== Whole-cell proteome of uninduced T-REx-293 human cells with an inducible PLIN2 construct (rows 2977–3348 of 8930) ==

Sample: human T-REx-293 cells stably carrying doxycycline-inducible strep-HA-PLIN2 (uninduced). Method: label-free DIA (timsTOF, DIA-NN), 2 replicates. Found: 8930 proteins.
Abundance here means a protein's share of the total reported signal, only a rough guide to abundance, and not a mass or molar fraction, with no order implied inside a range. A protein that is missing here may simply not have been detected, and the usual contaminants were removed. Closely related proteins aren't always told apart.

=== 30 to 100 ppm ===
- AARSD1 (Alanyl-tRNA editing protein Aarsd1)
- ABCC4 (ATP-binding cassette sub-family C member 4)
- ABCF3 (ATP-binding cassette sub-family F member 3)
- ACOT13 (Acyl-coenzyme A thioesterase 13)
- ACOT8 (Acyl-coenzyme A thioesterase 8)
- ACTA1 (Actin, alpha skeletal muscle)
- ACTN2 (Alpha-actinin-2)
- ADAM10 (Disintegrin and metalloproteinase domain-containing protein 10)
- ADPRS (ADP-ribosylhydrolase ARH3)
- AFG2A (ATPase family gene 2 protein homolog A)
- AKAP1 (A-kinase anchor protein 1, mitochondrial)
- AKR1B10 (Aldo-keto reductase family 1 member B10)
- AKT2 (RAC-beta serine/threonine-protein kinase)
- ALDH16A1 (Aldehyde dehydrogenase family 16 member A1)
- ALG1 (Chitobiosyldiphosphodolichol beta-mannosyltransferase)
- ALG9 (Alpha-1,2-mannosyltransferase ALG9)
- AMPD2 (AMP deaminase 2)
- ANAPC1 (Anaphase-promoting complex subunit 1)
- ANAPC4 (Anaphase-promoting complex subunit 4)
- ANKRD17 (Ankyrin repeat domain-containing protein 17)
- AP1S2 (AP-1 complex subunit sigma-2)
- AP3B1 (AP-3 complex subunit beta-1)
- APIP (Methylthioribulose-1-phosphate dehydratase)
- APOOL (MICOS complex subunit MIC27)
- APPL1 (DCC-interacting protein 13-alpha)
- ARAF (Serine/threonine-protein kinase A-Raf)
- ARF1 (ADP-ribosylation factor 1)
- ARFGAP2 (ADP-ribosylation factor GTPase-activating protein 2)
- ARHGAP35 (Rho GTPase-activating protein 35)
- ARHGEF26 (Rho guanine nucleotide exchange factor 26)
- ARID2 (AT-rich interactive domain-containing protein 2)
- ARMC6 (Armadillo repeat-containing protein 6)
- ARMT1 (Damage-control phosphatase ARMT1)
- ARRB2 (Beta-arrestin-2)
- ASH2L (Set1/Ash2 histone methyltransferase complex subunit ASH2)
- ATAD2 (ATPase family AAA domain-containing protein 2)
- ATAD5 (ATPase family AAA domain-containing protein 5)
- ATP13A1 (Endoplasmic reticulum transmembrane helix translocase)
- ATP5F1EP2 (ATP synthase subunit epsilon-like protein, mitochondrial)
- ATP6V1D (V-type proton ATPase subunit D)
- AURKA (Aurora kinase A)
- BABAM2 (BRISC and BRCA1-A complex member 2)
- BCKDHA (2-oxoisovalerate dehydrogenase subunit alpha, mitochondrial)
- BCKDHB (2-oxoisovalerate dehydrogenase subunit beta, mitochondrial)
- BCOR (BCL-6 corepressor)
- BOD1L1 (Biorientation of chromosomes in cell division protein 1-like 1)
- BORCS5 (BLOC-1-related complex subunit 5)
- BSDC1 (BSD domain-containing protein 1)
- C9orf78 (Splicing factor C9orf78)
- CAPN1 (Calpain-1 catalytic subunit)
- CASP8 (Caspase-8)
- CCDC137 (Coiled-coil domain-containing protein 137)
- CCDC50 (Coiled-coil domain-containing protein 50)
- CCDC59 (Thyroid transcription factor 1-associated protein 26)
- CDC16 (Cell division cycle protein 16 homolog)
- CDC23 (Cell division cycle protein 23 homolog)
- CDCA5 (Sororin)
- CDK12 (Cyclin-dependent kinase 12)
- CDK2AP1 (Cyclin-dependent kinase 2-associated protein 1)
- CDK5 (Cyclin-dependent kinase 5)
- CELF1 (CUGBP Elav-like family member 1)
- CHMP2B (Charged multivesicular body protein 2b)
- CHN1 (N-chimaerin)
- CLCC1 (Chloride channel CLIC-like protein 1)
- CLGN (Calmegin)
- CNOT2 (CCR4-NOT transcription complex subunit 2)
- CNOT9 (CCR4-NOT transcription complex subunit 9)
- COA7 (Cytochrome c oxidase assembly factor 7)
- COG3 (Conserved oligomeric Golgi complex subunit 3)
- COQ3 (Ubiquinone biosynthesis O-methyltransferase, mitochondrial)
- COX5B (Cytochrome c oxidase subunit 5B, mitochondrial)
- CPPED1 (Serine/threonine-protein phosphatase CPPED1)
- CPSF2 (Cleavage and polyadenylation specificity factor subunit 2)
- CPT2 (Carnitine O-palmitoyltransferase 2, mitochondrial)
- CREB1 (Cyclic AMP-responsive element-binding protein 1)
- CRIPT (Cysteine-rich PDZ-binding protein)
- CRLF3 (Cytokine receptor-like factor 3)
- CRYBG3 (Very large A-kinase anchor protein)
- CSNK1D/CSNK1E (Casein kinase I isoform delta)
- CTCF (Transcriptional repressor CTCF)
- CTDSPL2 (CTD small phosphatase-like protein 2)
- CTNNAL1 (Alpha-catulin)
- CTNNB1 (Catenin beta-1)
- CTR9 (RNA polymerase-associated protein CTR9 homolog)
- CTSB (Cathepsin B)
- CUX1 (Homeobox protein cut-like 1)
- CWC22 (Pre-mRNA-splicing factor CWC22 homolog)
- CWC27 (Spliceosome-associated protein CWC27 homolog)
- DCAF13 (DDB1- and CUL4-associated factor 13)
- DCAKD (Dephospho-CoA kinase domain-containing protein)
- DCK (Deoxycytidine kinase)
- DCTN4 (Dynactin subunit 4)
- DDX10 (Probable ATP-dependent RNA helicase DDX10)
- DDX31 (ATP-dependent DNA helicase DDX31)
- DGKE (Diacylglycerol kinase epsilon)
- DHX29 (ATP-dependent RNA helicase DHX29)
- DHX33 (ATP-dependent RNA helicase DHX33)
- DHX38 (Pre-mRNA-splicing factor ATP-dependent RNA helicase PRP16)
- DHX40 (Probable ATP-dependent RNA helicase DHX40)
- DNAJA4 (DnaJ homolog subfamily A member 4)
- DNAJC3 (DnaJ homolog subfamily C member 3)
- DNPEP (Aspartyl aminopeptidase)
- DPH1 (2-(3-amino-3-carboxypropyl)histidine synthase subunit 1)
- DPP9 (Dipeptidyl peptidase 9)
- DUSP3 (Dual specificity protein phosphatase 3)
- ECD (Protein ecdysoneless homolog)
- EED (Polycomb protein EED)
- EHD1 (EH domain-containing protein 1)
- EHMT1 (Histone-lysine N-methyltransferase EHMT1)
- ELOVL5 (Very long chain fatty acid elongase 5)
- ENDOG (Endonuclease G, mitochondrial)
- EPS15 (Epidermal growth factor receptor substrate 15)
- ERBIN (Erbin)
- EXOC4 (Exocyst complex component 4)
- EXOC6 (Exocyst complex component 6)
- FAIM (Fas apoptotic inhibitory molecule 1)
- FAR1 (Fatty acyl-CoA reductase 1)
- FLVCR1 (Choline/ethanolamine transporter FLVCR1)
- FNBP1L (Formin-binding protein 1-like)
- FOXRED1 (FAD-dependent oxidoreductase domain-containing protein 1)
- GALNT7 (N-acetylgalactosaminyltransferase 7)
- GEMIN2 (Gem-associated protein 2)
- GET4 (Golgi to ER traffic protein 4 homolog)
- GINS2 (DNA replication complex GINS protein PSF2)
- GINS4 (DNA replication complex GINS protein SLD5)
- GLE1 (mRNA export factor GLE1)
- GLYR1 (Cytokine-like nuclear factor N-PAC)
- GMDS (GDP-mannose 4,6 dehydratase)
- GMPPB (Mannose-1-phosphate guanylyltransferase catalytic subunit beta)
- GNE (Bifunctional UDP-N-acetylglucosamine 2-epimerase/N-acetylmannosamine kinase)
- GNPAT (Dihydroxyacetone phosphate acyltransferase)
- GOLGA2 (Golgin subfamily A member 2)
- GOLGA3 (Golgin subfamily A member 3)
- GPAT4 (Glycerol-3-phosphate acyltransferase 4)
- GPD1L (Glycerol-3-phosphate dehydrogenase 1-like protein)
- GPR107 (Protein GPR107)
- GPR108 (Protein GPR108)
- GRK6 (G protein-coupled receptor kinase 6)
- GSK3B (Glycogen synthase kinase-3 beta)
- GSS (Glutathione synthetase)
- GTF3C2 (General transcription factor 3C polypeptide 2)
- GTSE1 (G2 and S phase-expressed protein 1)
- GXYLT1 (Glucoside xylosyltransferase 1)
- HECTD3 (E3 ubiquitin-protein ligase HECTD3)
- HERC1 (Probable E3 ubiquitin-protein ligase HERC1)
- HEXA (Beta-hexosaminidase subunit alpha)
- HGS (Hepatocyte growth factor-regulated tyrosine kinase substrate)
- HIP1R (Huntingtin-interacting protein 1-related protein)
- HMGN4 (High mobility group nucleosome-binding domain-containing protein 4)
- ICMT (Protein-S-isoprenylcysteine O-methyltransferase)
- IFRD2 (Interferon-related developmental regulator 2)
- IFT27 (Intraflagellar transport protein 27 homolog)
- IKBKG (NF-kappa-B essential modulator)
- INF2 (Inverted formin-2)
- INTS14 (Integrator complex subunit 14)
- ITPK1 (Inositol-tetrakisphosphate 1-kinase)
- ITPR1 (Inositol 1,4,5-trisphosphate-gated calcium channel ITPR1)
- ITPRID2 (Protein ITPRID2)
- JADE3 (Protein Jade-3)
- KCT2 (Keratinocyte-associated transmembrane protein 2)
- KHDRBS3 (KH domain-containing, RNA-binding, signal transduction-associated protein 3)
- KIFC1 (Kinesin-like protein KIFC1)
- KLHL9/KLHL13 (Kelch-like protein 9)
- KNL1 (Outer kinetochore KNL1 complex subunit KNL1)
- L1RE1 (LINE-1 retrotransposable element ORF1 protein)
- LAMTOR2 (Ragulator complex protein LAMTOR2)
- LANCL1 (Glutathione S-transferase LANCL1)
- LCMT1 (Leucine carboxyl methyltransferase 1)
- LIG1 (DNA ligase 1)
- LIMS1 (LIM and senescent cell antigen-like-containing domain protein 1)
- LLGL1 (Lethal(2) giant larvae protein homolog 1)
- LNPEP (Leucyl-cystinyl aminopeptidase)
- LNPK (Endoplasmic reticulum junction formation protein lunapark)
- LSG1 (Large subunit GTPase 1 homolog)
- LSM14B (Protein LSM14 homolog B)
- LSM6 (U6 snRNA-associated Sm-like protein LSm6)
- LTN1 (E3 ubiquitin-protein ligase listerin)
- LYRM2 (LYR motif-containing protein 2)
- MAP1S (Microtubule-associated protein 1S)
- MAP7D1 (MAP7 domain-containing protein 1)
- MAPRE2 (Microtubule-associated protein RP/EB family member 2)
- MARK2 (Serine/threonine-protein kinase MARK2)
- MAZ (Myc-associated zinc finger protein)
- MECP2 (Methyl-CpG-binding protein 2)
- MEN1 (Menin)
- MGME1 (Mitochondrial genome maintenance exonuclease 1)
- MGST1 (Microsomal glutathione S-transferase 1)
- MICU1 (Calcium uptake protein 1, mitochondrial)
- MINDY3 (Ubiquitin carboxyl-terminal hydrolase MINDY-3)
- MOSPD2 (Motile sperm domain-containing protein 2)
- MPHOSPH6 (M-phase phosphoprotein 6)
- MPZL1 (Myelin protein zero-like protein 1)
- MRPS17 (Small ribosomal subunit protein uS17m)
- MT-ATP8 (ATP synthase F(0) complex subunit 8)
- MT-ND2 (NADH-ubiquinone oxidoreductase chain 2)
- MTOR (Serine/threonine-protein kinase mTOR)
- MTPAP (Poly(A) RNA polymerase, mitochondrial)
- MTRES1 (Mitochondrial transcription rescue factor 1)
- MTRR (Methionine synthase reductase)
- NAA16 (N-alpha-acetyltransferase 16, NatA auxiliary subunit)
- NCAM1 (Neural cell adhesion molecule 1)
- NDC1 (Nucleoporin NDC1)
- NECAP2 (Adaptin ear-binding coat-associated protein 2)
- NEDD1 (Protein NEDD1)
- NFU1 (NFU1 iron-sulfur cluster scaffold homolog, mitochondrial)
- NFXL1 (NF-X1-type zinc finger protein NFXL1)
- NOTCH1 (Neurogenic locus notch homolog protein 1)
- NPTN (Neuroplastin)
- NR2F2 (COUP transcription factor 2)
- NSD1 (Histone-lysine N-methyltransferase, H3 lysine-36 specific)
- NSMCE3 (Non-structural maintenance of chromosomes element 3 homolog)
- NT5C2 (Cytosolic purine 5'-nucleotidase)
- NUDT3 (Diphosphoinositol polyphosphate phosphohydrolase 1)
- NUSAP1 (Nucleolar and spindle-associated protein 1)
- OCIAD2 (OCIA domain-containing protein 2)
- OGFOD1 (Prolyl 3-hydroxylase OGFOD1)
- OIP5 (Protein Mis18-beta)
- ORC2 (Origin recognition complex subunit 2)
- ORC4 (Origin recognition complex subunit 4)
- ORC6 (Origin recognition complex subunit 6)
- OTULIN (Ubiquitin thioesterase otulin)
- OXA1L (Mitochondrial inner membrane protein OXA1L)
- P3H3 (Prolyl 3-hydroxylase 3)
- PACSIN3 (Protein kinase C and casein kinase substrate in neurons protein 3)
- PAPSS1 (Bifunctional 3'-phosphoadenosine 5'-phosphosulfate synthase 1)
- PARD3 (Partitioning defective 3 homolog)
- PARG (Poly(ADP-ribose) glycohydrolase)
- PAXBP1 (PAX3- and PAX7-binding protein 1)
- PCCA (Propionyl-CoA carboxylase alpha chain, mitochondrial)
- PDCD2 (Programmed cell death protein 2)
- PDCL (Phosducin-like protein)
- PDCL3 (Phosducin-like protein 3)
- PDK3 ([Pyruvate dehydrogenase (acetyl-transferring)] kinase isozyme 3, mitochondrial)
- PDRG1 (p53 and DNA damage-regulated protein 1)
- PEX11B (Peroxisomal membrane protein 11B)
- PHKA2 (Phosphorylase b kinase regulatory subunit alpha, liver isoform)
- PIEZO1 (Piezo-type mechanosensitive ion channel component 1)
- PIH1D1 (PIH1 domain-containing protein 1)
- PIK3C3 (Phosphatidylinositol 3-kinase catalytic subunit type 3)
- PITHD1 (PITH domain-containing protein 1)
- PLEKHF1 (Pleckstrin homology domain-containing family F member 1)
- PNKD (Probable thioesterase PNKD)
- POLD2 (DNA polymerase delta subunit 2)
- POLD3 (DNA polymerase delta subunit 3)
- POLR1E (DNA-directed RNA polymerase I subunit RPA49)
- POLR3A (DNA-directed RNA polymerase III subunit RPC1)
- POLR3B (DNA-directed RNA polymerase III subunit RPC2)
- POP4 (Ribonuclease P protein subunit p29)
- PPP4R3A (Serine/threonine-protein phosphatase 4 regulatory subunit 3A)
- PPP4R3B (Serine/threonine-protein phosphatase 4 regulatory subunit 3B)
- PPP6C (Serine/threonine-protein phosphatase 6 catalytic subunit)
- PPWD1 (Peptidylprolyl isomerase domain and WD repeat-containing protein 1)
- PRPSAP1 (Phosphoribosyl pyrophosphate synthase-associated protein 1)
- PRRC1 (Protein PRRC1)
- PTGES2 (Prostaglandin E synthase 2)
- PYCR1 (Pyrroline-5-carboxylate reductase 1, mitochondrial)
- PYGM (Glycogen phosphorylase, muscle form)
- QSOX2 (Sulfhydryl oxidase 2)
- RAB11FIP1 (Rab11 family-interacting protein 1)
- RAB3GAP1 (Rab3 GTPase-activating protein catalytic subunit)
- RAB3GAP2 (Rab3 GTPase-activating protein non-catalytic subunit)
- RANBP9 (Ran-binding protein 9)
- RAP2C (Ras-related protein Rap-2c)
- RBFOX2 (RNA binding protein fox-1 homolog 2)
- RBM41 (RNA-binding protein 41)
- RBMX2 (RNA-binding motif protein, X-linked 2)
- RBPJ (Recombining binding protein suppressor of hairless)
- RCC1L (RCC1-like G exchanging factor-like protein)
- RDH14 (Retinol dehydrogenase 14)
- RELA (Transcription factor p65)
- RHOT1 (Mitochondrial Rho GTPase 1)
- RICTOR (Rapamycin-insensitive companion of mTOR)
- RMDN1 (Regulator of microtubule dynamics protein 1)
- S100A13 (Protein S100-A13)
- SATB1 (DNA-binding protein SATB1)
- SCAF11 (Protein SCAF11)
- SCAF8 (SR-related and CTD-associated factor 8)
- SCAMP1 (Secretory carrier-associated membrane protein 1)
- SDC2 (Syndecan-2)
- SEC24A (Protein transport protein Sec24A)
- SELENBP1 (Methanethiol oxidase)
- SELENOF (Selenoprotein F)
- SETDB1 (Histone-lysine N-methyltransferase SETDB1)
- SF3B5 (Splicing factor 3B subunit 5)
- SFN (14-3-3 protein sigma)
- SFT2D3 (Vesicle transport protein SFT2C)
- SFXN4 (Sideroflexin-4)
- SH3GL2 (Endophilin-A1)
- SH3GLB2 (Endophilin-B2)
- SHMT1 (Serine hydroxymethyltransferase, cytosolic)
- SIN3A (Paired amphipathic helix protein Sin3a)
- SIRT2 (NAD-dependent protein deacetylase sirtuin-2)
- SKP2 (S-phase kinase-associated protein 2)
- SLC25A17 (Peroxisomal membrane protein PMP34)
- SLC27A2 (Long-chain fatty acid transport protein 2)
- SLC27A4 (Long-chain fatty acid transport protein 4)
- SLFN13/SLFN11 (Schlafen family member 13)
- SMC6 (Structural maintenance of chromosomes protein 6)
- SNRNP25 (U11/U12 small nuclear ribonucleoprotein 25 kDa protein)
- SNRNP27 (U4/U6.U5 small nuclear ribonucleoprotein 27 kDa protein)
- SNUPN (Snurportin-1)
- SNX10 (Sorting nexin-10)
- SNX12 (Sorting nexin-12)
- SNX6 (Sorting nexin-6)
- SPAG5 (Sperm-associated antigen 5)
- SPATS2 (Spermatogenesis-associated serine-rich protein 2)
- SPEN (Msx2-interacting protein)
- SPR (Sepiapterin reductase)
- SPTBN2 (Spectrin beta chain, non-erythrocytic 2)
- SPTLC2 (Serine palmitoyltransferase 2)
- SRXN1 (Sulfiredoxin-1)
- SSNA1 (Microtubule nucleation factor SSNA1)
- STEAP3 (Metalloreductase STEAP3)
- SUZ12 (Polycomb protein SUZ12)
- SYNE1 (Nesprin-1)
- TBC1D13 (TBC1 domain family member 13)
- TERF2 (Telomeric repeat-binding factor 2)
- TEX264 (Testis-expressed protein 264)
- THADA (tRNA (32-2'-O)-methyltransferase regulator THADA)
- THG1L (Probable tRNA(His) guanylyltransferase)
- THUMPD3 (tRNA (guanine(6)-N(2))-methyltransferase THUMP3)
- TIMELESS (Protein timeless homolog)
- TMBIM6 (Bax inhibitor 1)
- TMEM106B (Transmembrane protein 106B)
- TMEM192 (Transmembrane protein 192)
- TMEM230 (Transmembrane protein 230)
- TMEM263 (Transmembrane protein 263)
- TOP1MT (DNA topoisomerase I, mitochondrial)
- TOR1A (Torsin-1A)
- TOR1AIP2 (Torsin-1A-interacting protein 2)
- TOR1B (Torsin-1B)
- TOX4 (TOX high mobility group box family member 4)
- TPRG1L (Tumor protein p63-regulated gene 1-like protein)
- TRABD (TraB domain-containing protein)
- TRAF3 (TNF receptor-associated factor 3)
- TRAM1 (Translocating chain-associated membrane protein 1)
- TRIM2 (Tripartite motif-containing protein 2)
- TRIM27 (Zinc finger protein RFP)
- TRIM33 (E3 ubiquitin-protein ligase TRIM33)
- TRMT2A (tRNA (uracil-5-)-methyltransferase homolog A)
- TSPAN6 (Tetraspanin-6)
- TSPYL1 (Testis-specific Y-encoded-like protein 1)
- TTC4 (Tetratricopeptide repeat protein 4)
- TUBGCP2 (Gamma-tubulin complex component 2)
- TUBGCP4 (Gamma-tubulin complex component 4)
- TXNL4A (Thioredoxin-like protein 4A)
- UBA3 (NEDD8-activating enzyme E1 catalytic subunit)
- UBE2A (Ubiquitin-conjugating enzyme E2 A)
- UBE2G1 (Ubiquitin-conjugating enzyme E2 G1)
- UBE2G2 (Ubiquitin-conjugating enzyme E2 G2)
- UBE4A (Ubiquitin conjugation factor E4 A)
- UBQLN1 (Ubiquilin-1)
- UGT8 (2-hydroxyacylsphingosine 1-beta-galactosyltransferase)
- URB2 (Unhealthy ribosome biogenesis protein 2 homolog)
- USP24 (Ubiquitin carboxyl-terminal hydrolase 24)
- USP38 (Ubiquitin carboxyl-terminal hydrolase 38)
- VPS4A (Vacuolar protein sorting-associated protein 4A)
- VRK3 (Serine/threonine-protein kinase VRK3)
- WAC (WW domain-containing adapter protein with coiled-coil)
- WASL (Actin nucleation-promoting factor WASL)
- WDR13 (WD repeat-containing protein 13)
- WDR33 (pre-mRNA 3' end processing protein WDR33)
- WDR6 (tRNA (34-2'-O)-methyltransferase regulator WDR6)
- YIPF3 (Protein YIPF3)
- ZC3HC1 (Zinc finger C3HC-type protein 1)
- ZFHX4 (Zinc finger homeobox protein 4)
- ZIC2 (Zinc finger protein ZIC 2)
- ZMYM4 (Zinc finger MYM-type protein 4)
- ZNF189 (Zinc finger protein 189)
- ZNF318 (Zinc finger protein 318)
- ZNF428 (Zinc finger protein 428)
- ZNF687 (Zinc finger protein 687)